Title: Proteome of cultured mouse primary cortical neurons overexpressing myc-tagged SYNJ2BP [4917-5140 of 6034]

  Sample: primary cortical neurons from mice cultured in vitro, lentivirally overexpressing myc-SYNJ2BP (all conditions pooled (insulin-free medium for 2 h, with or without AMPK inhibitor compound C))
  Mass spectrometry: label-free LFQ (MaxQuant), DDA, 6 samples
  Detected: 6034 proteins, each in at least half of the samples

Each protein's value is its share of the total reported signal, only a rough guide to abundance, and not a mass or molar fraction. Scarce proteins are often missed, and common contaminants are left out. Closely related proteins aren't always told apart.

gene	accession	abundance (ppm)
Ppp2r5a	Q6PD03	15
Timm21	Q8CCM6	15
Cuedc1	Q8R3V6	15
Med16	Q6PGF3	15
Sppl2b	Q3TD49	15
Q9D937	Q9D937	15
Flrt2	Q8BLU0	15
Nol8	Q3UHX0	15
Dhx16	G3X8X0	15
Txnrd3	Q99MD6	15
Arfip1	G5E8V9	15
Coq4	Q8BGB8	15
Nudt5	Q9JKX6	15
Phc3	Q8CHP6	15
Snrk	Q8VDU5	14
Ints8	Q80V86	14
Sdad1	Q80UZ2	14
Cuedc2	Q9CXX9	14
Snx15	Q91WE1	14
Pold1	P52431	14
Ddx27	Q921N6	14
Mtatp6	P00848	14
Natd1	Q9DBW3	14
Ndfip2	Q91ZP6	14
Abcb10	Q9JI39	14
Ddx24	Q9ESV0	14
Cnnm4	Q69ZF7	14
Tgfbrap1	Q3UR70	14
Alkbh6	Q8K2U2	14
Dmwd	Q08274	14
Pop1	Q9D4G5	14
Cnnm2	Q3TWN3	14
Plcxd3	Q8BLJ3	14
Tmed5	Q9CXE7	14
Nudt8	Q9CR24	14
Rictor	Q6QI06	14
Oxr1	Q4KMM3	14
Slc30a7	Q9JKN1	14
Herpud2	Q9JJC9	14
Shc3	Q61120	14
Fhip1b	Q3U2I3	14
Dnal1	Q05A62	14
Pak1ip1	Q9DCE5	14
Yrdc	Q3U5F4	14
Pdgfra	P26618	14
Hs1bp3	Q3TC93	14
Ptpmt1	Q66GT5	14
Gpkow	Q56A08	14
Dhx38	Q80X98	14
Rap1gap2	Q5SVL6	14
Naglu	O88325	14
Abhd13	Q80UX8	14
Qrich1	Q3UA37	14
Zfp41	Q02526	14
Mkrn2	Q9ERV1	14
Rint1	Q8BZ36	14
Apc2	Q9Z1K7	14
Lrfn1	Q2WF71	14
Disp2	Q8CIP5	14
Iqgap2	Q3UQ44	14
Usp32	F8VPZ3	14
Kbtbd11	Q8BNW9	14
Dgkz	Q80UP3	14
Dock9	Q8BIK4	14
Tlcd3b	Q7TNV1	14
Fam120b	Q6RI63	14
Nub1	P54729	14
B3galnt1	Q920V1	14
Rela	Q04207	14
Cemip2	Q5FWI3	14
Ppp4r3a	Q6P2K6	14
Chst2	Q80WV3	14
Apba2	P98084	14
Commd4	Q9CQ02	14
Nelfcd	Q922L6	14
Mtx3	D3YTP3	14
Rabl2	E9Q9D5	14
Sez6	Q7TSK2	14
Gstm7/Gstm2	Q80W21	14
Wwc1	Q5SXA9	14
Epb41l5	Q8BGS1	14
Fbxl20	Q9CZV8	14
Lrrn1	Q61809	14
Tmem223	Q9CQE2	14
Tmf1	B9EKI3	14
Zfp362	B1ASA5	14
Med23	Q80YQ2	14
Uhrf2	Q7TMI3	14
Crabp1	P62965	14
Ppfia1	B2RXQ2	14
Fzd3	Q61086	14
Gucy1a2	F8VQK3	14
Tma16	Q9CR02	14
Ada	P03958	14
Tecpr2	Q3UH45	14
Pomp	Q9CQT5	14
Ints11	Q9CWS4	14
Pnkp	Q9JLV6	14
Clgn	P52194	14
Pithd1	Q8BWR2	14
Morn4	Q6PGF2	14
P4htm	Q8BG58	14
Paqr4	Q9JJE4	14
Bud13	Q8R149	14
Kcnq2	Q9Z351	14
Pacsin2	Q9WVE8	14
Hat1	Q8BY71	14
Smug1	Q6P5C5	14
Med11	Q9D8C6	14
Rfc3	Q8R323	14
Pnma8b	G3X9N3	14
Zdhhc5	Q8VDZ4	14
Tprkb	Q8QZZ7	14
Atpaf1	Q811I0	14
Jmjd6	Q9ERI5	13
Rragb	Q6NTA4	13
Suds3	Q8BR65	13
Ddx54	Q8K4L0	13
Trip4	Q9QXN3	13
Fkbp15	Q6P9Q6	13
Tm2d2	Q8R0I4	13
Fam76b	Q80XP8	13
Caly	Q9DCA7	13
Pik3c3	Q6PF93	13
Cog1	Q9Z160	13
Alg1	Q921Q3	13
Znf592	Q8BHZ4	13
Bid	P70444	13
Polr1d	P97304	13
Elp6	Q8BK75	13
Tpgs2	Q66JT5	13
Nubp1	Q9R060	13
Stim1	P70302	13
Nme7	Q9QXL8	13
Ercc3	P49135	13
Srd5a3	Q9WUP4	13
Alg3	Q8K2A8	13
Echdc1	Q9D9V3	13
Mgll	O35678	13
Chlsn	Q9CXL3	13
Gfod2	Q9CYH5	13
Ephb3	P54754	13
Ttll1	Q91V51	13
Mgat5	Q8R4G6	13
Rab3gap1	Q80UJ7	13
Akt2	Q60823	13
Zdhhc2	P59267	13
Smpd2	O70572	13
Prr12	E9PYL2	13
Hspa2	P17156	13
Suz12	Q80U70	13
Rps6ka1	P18653	13
Slc9a7	Q8BLV3	13
Pxk	Q8BX57	13
Hmgxb4	Q80Y32	13
Wac	Q924H7	13
Rbm28	Q8CGC6	13
Txnl4a	P83877	13
Ahnak	E9Q616	13
Trafd1	Q3UDK1	13
Vcan	Q62059	13
Bcar1	Q61140	13
Zfp37	P17141	13
Pi4kb	Q8BKC8	13
Sdc1	P18828	13
Ostf1	Q62422	13
Cebpzos	Q8BTE5	13
Nelfa	Q8BG30	13
Lhfpl3	Q9CTN8	13
Bms1	Q6PGF5	13
Ednrb	P48302	13
Ano6	Q6P9J9	13
Cwc25	Q9DBF7	13
Urb2	G3UX45	13
Ube2q1	Q7TSS2	13
Usf1	Q61069	13
Anks1b	Q8BIZ1	13
Rbmx2	Q8R0F5	13
Crbn	Q8C7D2	13
Psenen	Q9CQR7	13
Acvr2a	P27038	13
Znf830	Q8R1N0	13
Nr2c2	P49117	13
Ndn	P25233	13
Shank1	D3YZU1	13
Nop14	Q8R3N1	13
Mrm3	Q5ND52	13
Neto2	Q8BNJ6	13
Fut9	O88819	13
Clec2l	P0C7M9	13
Slu7	Q8BHJ9	13
Oxnad1	Q8VE38	13
Smg7	Q5RJH6	13
Slc2a1	P17809	13
Gpx7	Q99LJ6	13
Pja1	O55176	13
Noc4l	Q8BHY2	13
Tmem47	Q9JJG6	13
Prmt7	Q922X9	13
Cdh6	P97326	13
Cacng4	Q9JJV4	13
Utp11	Q9CZJ1	13
Casd1	Q7TN73	13
Scap	Q6GQT6	13
Ldb2	O55203	13
Dcp2	Q9CYC6	13
Tm7sf3	Q9CRG1	13
Aldh1a1	P24549	13
Aph1a	Q8BVF7	13
Q922M7	Q922M7	13
Mavs	Q8VCF0	13
Bgn	P28653	13
Ccdc50	Q810U5	13
Ankh	Q9JHZ2	13
Hdhd5	Q91WM2	13
Cx3cl1	O35188	13
Lzts1	P60853	13
Trim27	Q62158	13
Tmem50a	Q9CXL1	13
Cr1l	Q64735	13
Usp48	Q3V0C5	13
Nol10	Q5RJG1	13
Pank4	Q80YV4	13
Megf8	P60882	13